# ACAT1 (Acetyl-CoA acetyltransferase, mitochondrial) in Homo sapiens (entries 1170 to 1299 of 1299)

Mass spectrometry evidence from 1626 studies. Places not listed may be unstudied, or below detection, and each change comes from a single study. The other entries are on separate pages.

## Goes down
- GC7 vs untreated [human DU145 prostate cancer cells]: 1.9-fold (n=3)
- neoplastic parenchyma vs histologically healthy acinar parenchyma [microdissected parenchymal regions of pancreas from pancreatic ductal adenocarcinoma patients]: 12-fold (n=9)
- BRG1 knockout after 8 months vs early time point [human HCT116 colorectal cancer cells]: 1.4-fold (n=2)
- ATP5F1B knockout vs wild type [human HEK293 cells]: 1.5-fold (n=3)
- MLN4924 vs DMSO in cysteine-free medium [human HEK293T cells]: 1.6-fold (n=4)
- HNF4A DNA-binding domain deletion vs wild type, at day 9 [hepatic progenitor cells (day 9 of differentiation) derived from human embryonic stem cells]: 1.9-fold (n=4)
- HNF4A DNA-binding domain deletion vs wild type, at day 16 [immature hepatocytes (day 16 of differentiation) derived from human embryonic stem cells]: 3.2-fold (n=4)
- iPSC 201B7 vs parental dermal fibroblasts [human induced pluripotent stem cells 201B7 vs human dermal fibroblasts HDF1388 in culture]: 3.1-fold (n=3)
- lesional vs non-lesional skin of psoriasis patients [laser-microdissected inner epidermis (excluding stratum corneum) of human skin biopsies]: 2-fold (n=8)
- lesional psoriasis skin vs healthy control skin [laser-microdissected inner epidermis (excluding stratum corneum) of human skin biopsies]: 2.7-fold (n=8)
- Crohn's disease vs healthy control [intestinal biopsies (ileum or colon) from newly diagnosed, treatment-naive patients and healthy controls]: 1.5-fold (n=67)
- day 4 of differentiation vs day 0 iPSCs [human Ff-I01 iPSCs differentiated into hepatocyte-like cells in 2D culture]: 1.8-fold (n=2)
- day 9 of differentiation vs day 0 iPSCs [human Ff-I01 iPSCs differentiated into hepatocyte-like cells in 2D culture]: 1.5-fold (n=3)
- basal-out suspension culture vs Matrigel culture, both in differentiation medium for 6 days [human jejunal enteroids derived from adult stem cells]: 1.5-fold (n=4)
- chronic BRAF-inhibitor resistant vs parental, both DMSO-treated [human K029A melanoma cells]: 1.3-fold (n=3)
- MYLIP knockdown vs non-targeting control [lysosomes isolated by Lyso-IP from human K562 CRISPRi cells (total lysosomal extract)]: 1.4-fold (n=3)
- diabetic kidney disease vs non-diseased kidney [formalin-fixed paraffin-embedded kidney explant tissue from humans]: 1.6-fold (n=5)
- TGF-β1 (72 h) vs untreated [culture medium of human kidney PDGFRβ+ mesenchymal cells]: 1.4-fold (n=3)
- hepatocellular carcinoma tumor vs adjacent non-tumor tissue [liver tissue from patients with hepatocellular carcinoma]: 2.7-fold (n=124)
- lymphocyte-rich hepatocellular carcinoma vs adjacent normal tissue [formalin-fixed paraffin-embedded liver tissue from patients with hepatocellular carcinoma]: 2.3-fold (n=13)
- severe alcohol-related hepatitis vs healthy liver [RIPA-soluble protein fraction of human liver tissue]: 2.7-fold (n=11)
- alcohol-related cirrhosis vs healthy liver [RIPA-soluble protein fraction of human liver tissue]: 2-fold (n=11)
- severe alcohol-related hepatitis vs healthy liver [RIPA-insoluble protein fraction of human liver tissue]: 3-fold (n=11)
- severe alcohol-related hepatitis vs alcohol-related cirrhosis [RIPA-insoluble protein fraction of human liver tissue]: 1.5-fold (n=11)
- lung tumor vs normal tumor-adjacent tissue [lung tissue of non-small cell lung cancer patients]: 1.7-fold (n=25)
- CL1-5 cell line vs CL1-0 cell line [membrane proteins from human lung adenocarcinoma cell lines]: 1.6-fold (n=3)
- squamous cell carcinoma vs adenocarcinoma [early-stage non-small cell lung cancer tumours]: 1.5-fold (n=32)
- TGF-β1 (10 days) vs untreated [human MCF10A cells]: 1.4-fold (n=2)
- long-term estrogen-deprived (LTED) vs parental, both serum-starved and unstimulated [human MCF7 breast cancer cells]: 1.9-fold (n=3)
- TR-57 (150 nM, 48 h) vs DMSO vehicle [human MDA-MB-231 triple-negative breast cancer cells]: 3.6-fold (n=11)
- MDA-MB-231 triple-negative breast cancer cells vs non-tumorigenic MCF-10A cells [human MDA-MB-231 breast cancer cells vs human MCF-10A breast epithelial cells]: 1.8-fold (n=9)
- formalin-fixed paraffin-embedded vs fresh frozen preservation [WHO grade I meningioma tumour tissue from patients]: 1.6-fold (n=8)
- acinar cell carcinoma vs normal [formalin-fixed paraffin-embedded pancreas tissue from people]: 2.5-fold (n=9)
- pancreatoblastoma vs normal [formalin-fixed paraffin-embedded pancreas tissue from people]: 9.2-fold (n=9)
- pancreatic ductal adenocarcinoma vs normal [formalin-fixed paraffin-embedded pancreas tissue from people]: 8.8-fold (n=9)
- pancreatoblastoma vs acinar cell carcinoma [formalin-fixed paraffin-embedded pancreas tissue from people]: 3.6-fold (n=10)
- signet ring carcinoma cells vs non-cancerous epithelial cells [laser-microdissected cells from formalin-fixed prostate tissue of a patient with signet ring cell carcinoma]: 3.4-fold (n=3)
- 48 h after enzymatic dissociation vs undissociated monolayer [human induced pluripotent stem cell-derived retinal pigment epithelium monolayers]: 1.6-fold (n=3)
- palbociclib alone (enlarged) vs palbociclib plus Torin1 for 6 days [human RPE1 cells arrested in G1 with palbociclib]: 1.4-fold (n=3)
- differentiated vs undifferentiated, wild type [human SH-SY5Y neuroblastoma cells]: 1.7-fold (n=3)
- 7 days after wounding vs 1 day after wounding [full-thickness skin biopsies from leg wounds of healthy older adults]: 1.3-fold (n=14)
- periprosthetic joint infection vs non-infectious arthroplasty failure [sonicate fluid from arthroplasty components removed at revision surgery from people]: 3-fold (n=24)
- TNF plus cycloheximide (24 h) vs before treatment [culture supernatant of human THP-1 cells]: 2.3-fold (n=4)
- U266 EVs vs MM.1s EVs [extracellular vesicles from human U266 multiple myeloma cells vs extracellular vesicles from human MM.1s multiple myeloma cells]: 6.8-fold (n=3)

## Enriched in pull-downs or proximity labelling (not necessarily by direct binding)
- GST-Spike tail (1237-1273) pull-down vs GST alone [glutathione-Sepharose pull-downs from human 293T cell lysate]: 9.3-fold (n=3)
- anti-PP4C vs IgG, control shRNA [immunoprecipitates from human 59M ovarian cancer cells]: quantified only in ctrl PP4C IP (n=3)
- FLAG-PLIN5 pull-down vs FLAG-β-Gal pull-down [anti-FLAG pull-downs from human AC16 cardiomyocytes]: 4.1-fold (n=3)
- FLAG-PLIN5(Δ461-463) pull-down vs FLAG-β-Gal pull-down [anti-FLAG pull-downs from human AC16 cardiomyocytes]: 3.4-fold (n=3)
- biotin vs no biotin in MyrPalm-BirA* cells [streptavidin pull-downs from sucrose-gradient fractions of human cells expressing MyrPalm-BirA*]: quantified only in MyrPalm plus biotin (n=3)
- MyrPalm-BirA* with biotin vs non-targeted BirA* [streptavidin pull-downs from sucrose-gradient fractions of human cells expressing MyrPalm-BirA* vs streptavidin pull-downs from sucrose-gradient fractions of human cells expressing BirA*]: quantified only in MyrPalm plus biotin (n=2)
- anti-RBPMS pull-down vs IgG control [immunoprecipitates from human embryonic stem cells]: quantified only in RBPMS IP (n=3)
- BirA*-GR pull-down vs BirA* alone, both vehicle-treated [BioID streptavidin pull-downs of BirA*-GR from human Flp-In T-REx 293 cells vs streptavidin pull-downs of BirA* control from human Flp-In T-REx 293 cells]: 3.8-fold (n=2)
- BioID2-CLUH vs GFP-BioID2 [streptavidin pull-downs of biotinylated proteins from human HCT116 cells]: 10-fold (n=3)
- TOM20-miniTurbo BioID vs CPT1A-miniTurbo BioID control [streptavidin pull-downs of biotinylated proteins from human HCT116 cells expressing endogenous miniTurbo fusions]: 2.7-fold (n=2)
- UV crosslinked vs non-crosslinked [poly(A) RNA-bound proteins from mitochondria isolated from 4-thiouridine-labelled human HEK293e cells]: quantified only in crosslinked (n=3)
- P44L HA-N-MYC pull-down vs control pull-down [anti-HA pull-downs from human HEK293 cells]: quantified only in P44L N-MYC (n=2)
- FLAG-RhoA induced with doxycycline vs no doxycycline [anti-FLAG pull-downs from human HEK293 cells stably expressing Gαq with doxycycline-inducible FLAG-RhoA]: 21-fold (n=3)
- MTS-APEX2 labelling pull-down vs negative control [streptavidin pull-downs of biotin-labelled proteins from human HEK293 cells expressing mitochondrial matrix-targeted APEX2]: 32-fold (n=3)
- HA-CCDC127 pull-down vs mock, both in FAM136A knockout cells [anti-HA immunoprecipitates from human HEK293 Flp-In T-REx FAM136A knockout cells grown on glucose]: quantified only in HA-CCDC127 (n=4)
- anti-SSBP1 antibody vs control IgG [antibody-guided proximity-labeling pull-downs from human HEK293T cells]: 11-fold (n=3)
- anti-TOMM20 antibody vs control IgG [antibody-guided proximity-labeling pull-downs from human HEK293T cells]: 6.4-fold (n=3)
- GFP-TRIB2 pull-down vs GFP alone [anti-GFP pull-downs from human HEK293T cells transiently expressing GFP-fusion proteins]: 4.8-fold (n=3)
- FAM134C homodimer pull-down vs Venus fragments alone [anti-GFP pull-downs from human HEK293T cells transiently expressing split-Venus fragments]: 2.3-fold (n=3)
- with hydroxylamine vs without hydroxylamine [acyl-biotin exchange pull-downs from human HEK293T cells]: 5.1-fold (n=2)
- AIFM1-HA pull-down vs mock [anti-HA pull-downs from human HEK293T AIFM1 knockout cells]: 3.8-fold (n=4)
- SunTag-tagged PFN1 M114T vs untagged PFN1 M114T [streptavidin pull-downs from methanol-fixed human HEK293T cells expressing profilin 1 variants, labelled in trans with antibody-APEX2]: 2.2-fold (n=3)
- AFG3L2-His pull-down vs cells without His-tagged bait [anti-His pull-downs from human HEK293T Flp-In T-REx cells after DSP cross-linking and digitonin lysis]: 2.2-fold (n=4)
- PRICKLE2 miniTurboID vs miniTurboID alone [streptavidin pull-downs of biotinylated proteins from human HEK293 T-REx cells expressing miniTurboID-V5]: 3-fold (n=5)
- PRICKLE3 miniTurboID vs miniTurboID alone [streptavidin pull-downs of biotinylated proteins from human HEK293 T-REx cells expressing miniTurboID-V5]: 3.2-fold (n=5)
- surface biotinylation pull-down vs non-biotinylated control [KMT2A-rearranged B-cell precursor acute lymphoblastic leukemia patient-derived xenograft cells isolated from spleens of NSG mice]: 3.1-fold (n=11)
- Env BioID vs negative control [BioID proximity-labelled proteins from human T-REx HEK293 cells]: 5.8-fold (n=4)
- NS2A BioID vs negative control [BioID proximity-labelled proteins from human T-REx HEK293 cells]: 6.7-fold (n=3)
- NS4B BioID vs negative control [BioID proximity-labelled proteins from human T-REx HEK293 cells]: 6-fold (n=4)

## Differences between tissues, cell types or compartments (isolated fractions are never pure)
- embryonal carcinoma cells vs foreskin fibroblasts [Homo sapiens]: 5.9-fold lower (n=3)
- primary adipocytes vs stromal vascular fraction [Homo sapiens]: 1.8-fold higher (n=7)
- heparin cation exchange peak vs protein extract [guanidine-HCl extracts of thoracic aortic aneurysm tissue from patients]: 5.6-fold lower (n=4)
- density fraction 4 (endo-lysosomal-enriched EVs) vs fraction 1 (plasma membrane-enriched EVs) [extracellular vesicles isolated by density gradient from postmortem brain tissue of individuals with Alzheimer's disease]: 2.2-fold lower (n=8)
- density fraction 7 (mitochondria-enriched EVs) vs fraction 4 (endo-lysosomal-enriched EVs) [extracellular vesicles isolated by density gradient from postmortem brain tissue of individuals with Alzheimer's disease]: 2.6-fold higher (n=8)
- density fraction 8 vs fraction 1 [extracellular vesicles isolated by density gradient from postmortem brain tissue of individuals with Alzheimer's disease]: 3.5-fold higher (n=5)
- CAF secretome vs colorectal cancer cell secretome [Homo sapiens culture medium]: 1.4-fold higher (n=9)
- membrane/organelle fraction vs cytosol, resting cells [Homo sapiens CD4+ T cells]: 6.4-fold higher (n=3)
- cortical plate vs ventricular zone [microdissected layers of human developing neocortex]: 2-fold higher (n=4, technical repeats)
- nucleus vs cytoplasm in mock-infected cells [Homo sapiens cultured cells]: 7.5-fold lower (n=4)
- embryonic stem cells vs foreskin fibroblasts [Homo sapiens]: 2.8-fold lower (n=3)
- fibroblasts vs embryonic stem cells [Homo sapiens]: 1.9-fold higher (n=3)
- fibroblastic focus vs adjacent alveoli [Homo sapiens]: 2.7-fold lower (n=6)
- fibroblasts vs iPSCs [Homo sapiens]: 1.9-fold higher (n=3)
- foreskin fibroblasts vs H9 embryonic stem cells [Homo sapiens]: 1.4-fold higher (n=3)
- foreskin fibroblasts vs HS980 embryonic stem cells [Homo sapiens]: 1.7-fold higher (n=3)
- nuclear vs cytoplasmic fraction, mock-infected [Homo sapiens foreskin fibroblasts]: 6.9-fold lower (n=3)
- immortalized HCMEC/D3 cells vs primary HBMVEC [Homo sapiens]: 1.5-fold lower (n=3)
- nuclear fraction vs cytoplasmic fraction [Homo sapiens HEK293F cells]: 10-fold lower (n=4)
- microsomes vs cell lysate [human HEK293T cells expressing cleavable epitope-tagged REEP5]: 3.5-fold lower (n=3)
- microsomes vs cell lysate [human HEK293T cells expressing cleavable epitope-tagged SEC61b]: 3.3-fold lower (n=3)
- hepatic stellate cells vs hepatocytes [Homo sapiens]: 30-fold lower (n=3)
- HepG2 cells vs PH5CH hepatocytes [Homo sapiens]: 3.9-fold higher (n=3)
- HLE cells vs PH5CH hepatocytes [Homo sapiens]: 3.4-fold higher (n=3)
- Huh-7 Lunet hepatoma cells vs HEK293 cells [Homo sapiens]: 1.8-fold lower (n=4)
- HUVECs vs iPSCs [Homo sapiens]: 3.7-fold higher (n=3)
- hiPS cells vs HEK293 cells, both carrying inducible KRAB-dCas9 [Homo sapiens]: 5.6-fold lower (n=3)
- neurites vs somata, wild-type ZNF804A [Homo sapiens iPSC-derived cortical neurons]: 1.6-fold lower (n=5)
- 30,000 g pellet vs 10,000 g pellet [extracellular vesicles from conditioned medium of human Jurkat cells]: 2.5-fold lower (n=3)
- 100,000 g pellet vs 10,000 g pellet [extracellular vesicles from conditioned medium of human Jurkat cells]: 4.2-fold lower (n=3)
- KURAMOCHI vs OVSAHO cells [Homo sapiens]: 1.5-fold lower (n=6)
- KURAMOCHI vs NIHOVCAR3 cells [Homo sapiens]: 3.2-fold higher (n=6)
- KURAMOCHI vs CAOV3 cells [Homo sapiens]: 2.8-fold higher (n=6)
- liver sinusoidal endothelial cells vs hepatocytes [Homo sapiens]: 57-fold lower (n=3)
- MCF-7 vs HEK293 cells [Homo sapiens]: 3.4-fold lower (n=3)
- MoVes vs small EVs [extracellular vesicles from human MDA-MB-231 breast cancer cells]: 15-fold higher (n=3)
- nucleus vs cytosol [human neural stem cells]: 1.5-fold higher (n=4)
- hSYN1::dTomato+ neurons vs SOX2::EGFP+ progenitors at day 40 [Homo sapiens]: 1.3-fold higher (n=3)
- hSYN1::dTomato+ neurons vs SOX2::EGFP+ progenitors at day 60 [Homo sapiens]: 1.6-fold higher (n=3)
- hSYN1::dTomato+ neurons vs SOX2::EGFP+ progenitors at day 90 [Homo sapiens]: 1.5-fold higher (n=3)
- hSYN1::dTomato+ neurons vs SOX2::EGFP+ progenitors at day 120 [Homo sapiens]: 1.6-fold higher (n=3)
- ductal organoids vs exocrine tissue [Homo sapiens]: 3.9-fold lower (n=2)
- islets vs exocrine tissue, non-pregnant [Homo sapiens]: 1.5-fold lower (n=6)
- RKO cells vs iPSCs [Homo sapiens]: 2.5-fold higher (n=3)
- type II vs type I fibers, before training [Homo sapiens skeletal muscle]: 1.6-fold lower (n=12)
- subacromial bursa vs supraspinatus tendon [Homo sapiens]: 2-fold higher (n=7)
- small extracellular vesicles vs cell lysate [human SW480 colorectal cancer cells]: quantified only in SW480 lysate (n=3)
- small membrane-bound remnants vs cell lysate [human SW480 colorectal cancer cells]: 4.3-fold lower (n=3)
- large extracellular vesicles vs cell lysate [human SW620 colorectal cancer cells]: 16-fold lower (n=3)
- extracellular vesicles vs whole cell lysate [Homo sapiens trophectoderm stem cells]: 5.1-fold lower (n=6)
- type 2 vs type 1 fibres, before training [Homo sapiens]: 1.9-fold lower (n=4)
- U-937 cells vs Jurkat cells [Homo sapiens]: 2.1-fold higher (n=3, technical repeats)
- purified myelin vs white matter homogenate [Homo sapiens white matter]: 2.5-fold lower (n=2)

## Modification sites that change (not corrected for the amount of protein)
- K124 acetylation (P24752): HDAC3 knockout with catalytically inactive HDAC3 vs wild type [human HAP1 cells]: 1.3-fold lower (n=3)
- K181 acetylation (P24752): HDAC3 knockout with catalytically inactive HDAC3 vs wild type [human HAP1 cells]: 1.6-fold lower (n=3)
- K190 acetylation (P24752): HDAC3 knockout with catalytically inactive HDAC3 vs wild type [human HAP1 cells]: 1.3-fold lower (n=3)
- K78 acetylation (P24752): HDAC3 knockout with catalytically inactive HDAC3 vs wild type [human HAP1 cells]: 1.5-fold lower (n=3)